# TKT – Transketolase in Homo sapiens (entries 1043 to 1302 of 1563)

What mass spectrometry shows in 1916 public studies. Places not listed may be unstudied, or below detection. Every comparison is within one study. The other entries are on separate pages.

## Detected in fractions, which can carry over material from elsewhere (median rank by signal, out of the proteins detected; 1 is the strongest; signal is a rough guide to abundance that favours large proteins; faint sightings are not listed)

• brain white matter, myelin: #83 of 4600 (1 study)
• leukocyte- and platelet-rich fibrin, culture medium: #37 of 900 (1 study)
• lung, soluble fraction: #60 of 2300 (1 study)
• U937-derived macrophages, culture medium: #17 of 180 (1 study)
• K562 cells, NP-40-soluble fraction: #95 of 5400 (1 study)
• RKO cells, culture medium: #61 of 2200 (1 study)
• white matter, extracellular vesicles: #77 of 3500 (1 study)
• HUVEC, culture medium: #73 of 3100 (1 study)
• iPSC-derived astrocytes, extracellular vesicles: #79 of 3600 (1 study)
• dental pulp stem cells, culture medium: #63 of 2300 (1 study)
• NCI-H358 tumoroids, extracellular matrix extract: #67 of 2500 (1 study)
• iPSC-derived astrocytes, culture medium: #75 of 3100 (1 study)
• nasal epithelial cells, mucus: #87 of 4000 (1 study)
• bronchial epithelial cells, mucus: #91 of 4000 (1 study)
• pancreatic cancer cell lines, nucleus: #78 of 2800 (1 study)
• saliva, extracellular vesicles: #38 of 660 (3 studies, 38 to 97)
• brain, sarkosyl-insoluble fraction: #74 of 2500 (1 study)
• MIA PaCa-2 cells, culture medium: #75 of 2500 (3 studies, 47 to 220)
• H2228 cells, culture medium: #55 of 1300 (1 study)
• pancreatic cells, culture medium: #29 of 370 (1 study)
• pancreatic stellate cells, culture medium: #70 of 2100 (1 study)
• prostate cancer cells, culture medium: #92 of 3600 (2 studies, 72 to 110)
• MCF-7 cells, culture medium: #37 of 580 (1 study)
• RPE1 cells, DNA-protein cross-links: #73 of 2200 (1 study)
• IGR37 cells, insoluble secretome fraction: #32 of 420 (1 study)
• cancer-associated fibroblasts, culture medium: #76 of 2300 (2 studies, 63 to 90)
• pancreatic cancer stem cells, culture medium: #61 of 1400 (1 study)
• SU-DHL-5 cells, chromatin: #95 of 3400 (1 study)
• keratinocytes, culture medium: #63 of 1400 (2 studies, 37 to 89)
• T98G cells, culture medium: #36 of 450 (1 study)
• HPDE H6c7 cells, culture medium: #39 of 510 (1 study)
• HEK293F cells, cytosol: #93 of 2900 (1 study)
• HEK293 cells, soluble fraction: #120 of 4300 (1 study)
• brain, total lysate: #59 of 1100 (1 study)
• hippocampus, RIPA buffer extract: #120 of 4200 (1 study)
• LN-308 cells, culture medium: #60 of 1100 (1 study)
• HBEC34-KT cells, culture medium: #69 of 1400 (1 study)
• iPSC-derived astrocytes, extracellular vesicles (Homo sapiens with JC polyomavirus): #110 of 3600 (1 study)
• HEK293 cells, cytosol: #90 of 2200 (2 studies, 38 to 140)
• BJ fibroblasts, protein aggregates: #74 of 1500 (1 study)
• COLO 205 cells, extracellular vesicles: #89 of 2100 (1 study)
• engineered vascular tissue, soluble extract: #180 of 8100 (1 study)
• THP-1 macrophages, culture medium: #64 of 1100 (2 studies, 50 to 79)
• gastric mucus, mucus: #61 of 970 (1 study)
• AsPC-1 cells, culture medium: #72 of 1300 (1 study)
• SW480 cells, culture medium: #120 of 3700 (2 studies, 78 to 160)
• neuroblastoma tumoroids, culture medium: #69 of 1200 (1 study)
• tumoroids, culture medium: #55 of 760 (1 study)
• substantia nigra pars compacta, neuromelanin granules: #69 of 1200 (1 study)
• kidney organoids, extracellular matrix: #120 of 3500 (1 study)
• monocyte-derived macrophages, culture medium: #62 of 930 (1 study)
• SW1573 cells, culture medium: #64 of 970 (1 study)
• ARPE-19 cells, early endosomes: #100 of 2600 (1 study)
• adipocytes, culture medium: #82 of 1600 (1 study)
• LN-18 cells, culture medium: #47 of 510 (1 study)
• skin, cellular extract: #80 of 1500 (1 study)
• wound fluid, peptide fraction (<30 kDa filtrate): #61 of 840 (1 study)
• 1411H cells, culture medium: #67 of 990 (1 study)
• bronchial epithelial cells, apical secretome: #48 of 500 (1 study)
• HD-MB03 cells, nucleus: #100 of 2200 (1 study)
• angular gyrus, Sarkosyl-soluble fraction: #140 of 4000 (1 study)
• frontal cortex, aggregate-depleted supernatant: #85 of 1500 (1 study)
• PANC-1 cells, culture medium: #87 of 1600 (3 studies, 65 to 190)
• pancreatic cancer cells, culture medium: #80 of 1300 (1 study)
• hemodialysis filter membrane eluate, eluate: #71 of 1000 (1 study)
• HCT116 cells, mitochondria: #120 of 2700 (1 study)
• bone marrow mesenchymal stromal cells, culture medium: #98 of 1900 (1 study)
• stem cells from human exfoliated deciduous teeth, culture medium: #100 of 2100 (1 study)
• BLaER1 cells, chromatin: #160 of 4800 (1 study)
• HEK293T cells, microsomes: #190 of 6400 (1 study)
• H1650 cells, culture medium: #64 of 730 (1 study)
• HCC4006 cells, culture medium: #72 of 850 (1 study)
• BEAS-2B cells, nucleus: #150 of 3600 (1 study)
• HCT116 cells, extracellular vesicles: #110 of 1800 (1 study)
• cerebral cortex, synaptoneurosomes: #190 of 5400 (1 study)
• DiFi cells, extracellular nanoparticles: #94 of 1300 (1 study)
• mesenchymal stem cells, culture medium: #82 of 950 (1 study)
• MOLM-14 cells, extracellular vesicles: #140 of 2800 (1 study)
• Jurkat cells, extracellular vesicles: #150 of 3100 (2 studies, 110 to 190)
• MCF-7 cells, extracellular vesicles: #120 of 2000 (4 studies, 30 to 500)
• HCT116 cells, membranes: #150 of 3100 (2 studies, 120 to 180)
• MDA-MB-231 cells, membranes: #180 of 4300 (1 study)
• breast cancer bone metastatic cells, Dact1 condensates: #90 of 1100 (1 study)
• mesenchymal stromal cells, extracellular vesicles: #130 of 2200 (1 study)
• HaCaT cells, culture medium: #92 of 1100 (3 studies, 70 to 93)
• ARPE-19 cells, late endosomes: #140 of 2400 (1 study)
• HCC4011 cells, culture medium: #82 of 850 (1 study)
• naive pluripotent stem cells, chromatin: #210 of 5600 (1 study)
• THP-1 cells, culture medium: #130 of 2000 (1 study)
• HEK293T cells, FUS droplets: #140 of 2400 (1 study)
• H522 cells, culture medium: #100 of 1300 (1 study)
• KG-1a cells, SMA-resistant membranes: #150 of 2700 (1 study)
• placenta, culture medium: #58 of 360 (1 study)
• frontal cortex, sarkosyl-insoluble fraction: #120 of 1400 (2 studies, 25 to 200)
• bronchoalveolar lavage fluid, depleted of abundant proteins: #110 of 1200 (2 studies, 56 to 160)
• activated naive B cells, cytoplasm: #73 of 560 (1 study)
• PC-3 cells, extracellular vesicles: #150 of 2300 (2 studies, 140 to 160)
• prefrontal cortex, large extracellular vesicles: #100 of 1100 (1 study)
• HS-5 cells, culture medium: #140 of 1900 (1 study)
• trophectoderm stem cells, nanovesicles: #140 of 2100 (1 study)
• HEK293T cells, culture medium: #120 of 1600 (1 study)
• PNT2 cells, membranes: #180 of 3000 (1 study)
• HepG2 cells, culture medium: #110 of 1100 (1 study)
• Ewing sarcoma xenograft tumors, plasma membrane (Homo sapiens with Mus musculus): #140 of 1800 (1 study)
• MDA-MB-231 cells, cell surface: #69 of 450 (1 study)
• brain, extracellular vesicles: #160 of 2400 (2 studies, 140 to 190)
• fibroblasts, culture medium: #75 of 510 (2 studies, 53 to 97)
• Huh7 cells, cytoplasm: #250 of 5700 (1 study)
• salivary pellicle, 3-min pellicle: #63 of 350 (1 study)
• HUVEC, extracellular matrix deposit: #140 of 1700 (1 study)
• bone marrow mesenchymal stem cells, culture medium: #92 of 760 (2 studies, 20 to 160)
• NCI-H2081 cells, culture medium: #130 of 1400 (1 study)
• H1299 cells, extracellular vesicles: #87 of 640 (1 study)
• brain, extracellular matrix: #120 of 1200 (1 study)
• Jurkat cells, SMA-resistant membranes: #130 of 1500 (1 study)
• RPE-1 cells, culture medium: #71 of 410 (1 study)
• dermal fibroblasts, culture medium: #140 of 1500 (2 studies)
• Capan-2 cells, culture medium: #85 of 560 (1 study)
• keratinocytes, integrin adhesion complexes: #140 of 1500 (1 study)
• HEK293F cells, nucleus: #270 of 5100 (1 study)
• Huh7 cells, culture medium: #140 of 1400 (1 study)
• seminal plasma, extracellular vesicles: #180 of 2200 (1 study)
• spinal cord, insoluble fraction: #100 of 690 (1 study)
• N/TERT keratinocytes, culture medium: #100 of 740 (1 study)
• trophectoderm stem cells, extracellular vesicles: #180 of 2300 (1 study)
• kidney machine perfusate, depleted of abundant proteins: #95 of 600 (1 study)
• virions (Human betaherpesvirus 5 with Homo sapiens): #190 of 2300 (2 studies, 87 to 290)
• adipose-derived mesenchymal stromal cells, culture medium: #120 of 880 (3 studies, 81 to 130)
• endothelial cells, soluble fraction: #92 of 530 (1 study)
• myotubes, culture medium: #200 of 2500 (1 study)
• dermis, salt-extractable matrix: #100 of 640 (1 study)
• AC16 cells, extracellular vesicles: #190 of 2000 (1 study)
• colorectal cancer organoids, culture medium: #250 of 3700 (1 study)
• HEK293T cells, REEP5-positive ER membrane vesicles: #260 of 3700 (1 study)
• MCF-12F cells, mitochondria: #200 of 2100 (1 study)
• HEK293F cells, sucrose cushion pellet: #200 of 2000 (1 study)
• ARPE-19 cells, extracellular vesicles: #180 of 1700 (1 study)
• trophectoderm stem cells, cell surface: #140 of 1000 (1 study)
• MCF7 cells, cytosol: #130 of 810 (1 study)
• BxPC-3 cells, extracellular vesicles: #270 of 3600 (2 studies, 150 to 400)
• PANC-1 cells, extracellular vesicles: #230 of 2500 (1 study)
• lens, urea-insoluble fraction: #92 of 400 (1 study)
• SW480 cells, extracellular vesicles: #190 of 1600 (2 studies, 120 to 250)
• MCF10A cells, extracellular vesicles: #170 of 1300 (2 studies, 150 to 190)
• LNCaP cells, extracellular vesicles: #290 of 3800 (1 study)
• platelets, secretome: #210 of 1900 (1 study)
• retinal pigment epithelium, mitochondria-enriched fraction: #310 of 4100 (1 study)
• salivary pellicle, pellicle: #100 of 450 (1 study)
• NCI-H358 cells in decellularized lung scaffold, extracellular matrix extract (Homo sapiens with Rattus norvegicus): #270 of 3000 (1 study)
• HL-60 cells, SMA-resistant membranes: #180 of 1400 (1 study)
• aorta, heparin cation exchange peak: #220 of 1900 (1 study)
• WI-26 fibroblasts, culture medium: #220 of 2000 (1 study)
• apoptotic bodies, extracellular vesicles: #240 of 2200 (1 study)
• MDA-MB-231 cells, extracellular vesicles: #220 of 2000 (4 studies, 31 to 400)
• H1299 cells, nuclear inclusions: #290 of 3300 (1 study)
• HFFF-TERT fibroblasts, cell surface: #220 of 1900 (2 studies, 160 to 280)
• iPSC-derived cortical neurons, insoluble fraction: #290 of 3200 (1 study)
• appendix, lysosome-enriched fraction: #240 of 2100 (1 study)
• blood vessel organoids, secretome: #120 of 510 (1 study)
• PC-3 cells, membranes: #350 of 4600 (1 study)
• HL-60 cells, nucleus: #210 of 1600 (2 studies, 120 to 300)
• NALM-6 cells, SMA-resistant membranes: #130 of 580 (1 study)
• articular cartilage explants, culture medium: #110 of 460 (1 study)
• U2OS cells, nucleus: #300 of 3100 (1 study)
• HCT116 cells, nucleus: #320 of 3500 (3 studies, 66 to 350)
• amniotic epithelial cells, culture medium: #160 of 890 (1 study)
• Kelly cells, culture medium: #140 of 690 (1 study)
• RL95-2 cells, extracellular vesicles: #210 of 1400 (1 study)
• glioma cells, extracellular vesicles: #170 of 980 (1 study)
• substantia nigra, neuromelanin granules: #240 of 1800 (1 study)
• liver, S9 fraction: #170 of 850 (1 study)
• ASC52telo cells, extracellular vesicles: #350 of 3700 (1 study)
• aorta, whole extract: #200 of 1200 (1 study)
• MDA-MB-231 cells, mitochondria: #260 of 2100 (1 study)
• iPSC-derived cardiac fibroblast matrix, decellularized extracellular matrix: #440 of 5700 (1 study)
• brain microvascular endothelial cells, extracellular vesicles (Homo sapiens with Escherichia coli): #200 of 1200 (1 study)
• Expi293F cells, extracellular vesicles: #310 of 2900 (1 study)
• amniotic mesenchymal stem cells, culture medium: #180 of 970 (1 study)
• blood, depleted of abundant proteins: #160 of 710 (1 study)
• MCF7 cells, nucleus: #190 of 980 (1 study)
• aorta, anion exchange late peak: #200 of 1200 (1 study)
• BxPC-3 cells, extracellular vesicles (Homo sapiens with Rattus norvegicus): #190 of 960 (1 study)
• U2OS cells, mitochondrial membranes: #360 of 3600 (1 study)
• NB-EBC1 cells, plasma membrane: #430 of 5000 (1 study)
• HIPEC cells, extracellular vesicles (Homo sapiens with Human betaherpesvirus 5): #290 of 2300 (1 study)
• liver, RIPA-soluble fraction: #290 of 2200 (1 study)
• metastatic melanoma tissue, extracellular vesicles: #480 of 6000 (1 study)
• vascular smooth muscle cells, extracellular vesicles: #300 of 2300 (2 studies, 220 to 370)
• induced pluripotent stem cells, mitochondria-enriched membranes: #360 of 3300 (1 study)
• Caco-2 cells, extracellular vesicles: #260 of 1700 (1 study)
• neuroblastoma xenograft, plasma membrane: #410 of 4300 (1 study)
• H69AR cells, membranes: #180 of 830 (1 study)
• HEK293 cells, nucleus: #220 of 1200 (1 study)
• parietal cortex, extracellular matrix: #160 of 590 (1 study)
• A549 cells, early endosomes (Homo sapiens with Influenza A virus): #550 of 7400 (1 study)
• HEK293T cells, extracellular vesicles: #300 of 2100 (3 studies, 270 to 450)
• NBL-S cells, plasma membrane: #460 of 4800 (1 study)
• 16HBE14o- cells, extracellular vesicles: #230 of 1200 (1 study)
• retina, extracellular vesicles: #240 of 1300 (1 study)
• endothelial cells, extracellular vesicles: #220 of 1100 (1 study)
• frontal cortex, extracellular matrix: #200 of 900 (1 study)
• NB-19 cells, culture medium: #180 of 750 (1 study)
• 786-O cells, extracellular vesicles: #180 of 690 (1 study)
• DOK cells, migrasomes: #320 of 2300 (1 study)
• subventricular zone, extracellular matrix: #180 of 700 (1 study)
• MIHA cells, extracellular vesicles: #290 of 1800 (1 study)
• fibroblasts, mitochondria-enriched membranes: #390 of 3100 (1 study)
• cerebral organoids, extracellular vesicles: #250 of 1300 (1 study)
• AGS cells, extracellular vesicles (Homo sapiens with Helicobacter pylori): #280 of 1600 (1 study)
• RPE1 cells, chromatin: #490 of 4600 (1 study)
• aorta, anion exchange early peak: #250 of 1200 (1 study)
• liver, low-speed pellet: #450 of 3600 (1 study)
• aortic valve, extracellular vesicles: #220 of 900 (1 study)
• C91/PL cells, virions (Homo sapiens with Human T-lymphotropic virus 1): #340 of 2100 (1 study)
• HIPEC cells, extracellular vesicles: #360 of 2200 (1 study)
• cerebral cortex, sarkosyl-insoluble fraction: #330 of 1800 (1 study)
• SK-OV-3 cells, extracellular vesicles: #270 of 1200 (1 study)
• MT-2 cells, culture medium (Homo sapiens with human T-lymphotropic virus 1): #220 of 830 (1 study)
• breast fibroblasts, extracellular vesicles: #340 of 1900 (1 study)
• AGS cells, extracellular vesicles: #300 of 1400 (1 study)
• adipocytes, mitochondria: #370 of 2000 (1 study)
• HEK293T cells, lysosomes: #430 of 2700 (1 study)
• carotid atherosclerotic plaque, extracellular vesicles: #250 of 900 (1 study)
• substantia nigra, synaptosomes: #270 of 1100 (1 study)
• A549 cells, late endosomes (Homo sapiens with Influenza A virus): #710 of 7200 (1 study)
• blood plasma, depleted of abundant proteins: #340 of 1600 (5 studies, 200 to 590)
• NLF cells, plasma membrane: #560 of 4300 (1 study)
• T128 cells, cell surface: #450 of 2800 (1 study)
• cardiac progenitor cells, extracellular vesicles: #310 of 1300 (1 study)
• ascites, extracellular vesicles: #480 of 2900 (1 study)
• lung, insoluble fraction: #330 of 1400 (1 study)
• middle frontal gyrus, membranes: #370 of 1700 (1 study)
• T47D cells, mitochondria: #410 of 2100 (1 study)
• iPSC-derived cardiomyocytes, culture medium: #350 of 1500 (1 study)
• liver, microsomes: #560 of 3800 (1 study)
• HaCaT cells, cell surface: #300 of 1100 (1 study)
• MOLM-13 cells, mitochondria: #420 of 2100 (1 study)
• RPE-1 cells, cell-derived extracellular matrix: #320 of 1200 (1 study)
• BEL-1 cells, cell surface: #450 of 2300 (1 study)
• MDS-L cells, nucleus: #470 of 2400 (1 study)
• fetal cortex cerebroids, soluble ECM fraction: #510 of 2800 (1 study)
• HEK293 cells, mitochondria: #730 of 5200 (4 studies, 460 to 1500)
• blood plasma, extracellular vesicles: #390 of 1400 (2 studies, 220 to 550)
• HAP1 cells, mitochondria: #560 of 2700 (1 study)
• stomach, ultrafiltrate below 10 kDa: #440 of 1700 (1 study)
• SH-SY5Y cells, plasma membrane: #740 of 4600 (1 study)
• fetal cortex cerebroids, insoluble extracellular matrix fraction: #550 of 2500 (1 study)
• breast adipose tissue, extracellular vesicles: #520 of 2300 (1 study)
• amniotic fluid, extracellular vesicles: #710 of 4100 (2 studies, 550 to 870)
• HEK293F cells, microsomes: #680 of 3500 (1 study)
• SH-SY5Y cells, cell surface: #550 of 2300 (1 study)
• P493-6 cells, membranes: #600 of 2700 (1 study)
• skin, amyloid fibril extract: #500 of 1900 (1 study)
• NCCIT cells, membranes: #700 of 3400 (1 study)
• BV-173 cells, cell surface: #620 of 2500 (1 study)
• engineered vascular tissue, ECM-enriched extract (guanidine): #1100 of 7800 (1 study)
• glomerulus, cellular fraction: #600 of 2300 (1 study)
• KE-37 cells, centrosomes: #680 of 3000 (1 study)
• SK-N-BE(2)-C cells, plasma membrane: #880 of 4900 (1 study)
• N/TERT keratinocytes, cell surface: #670 of 2800 (1 study)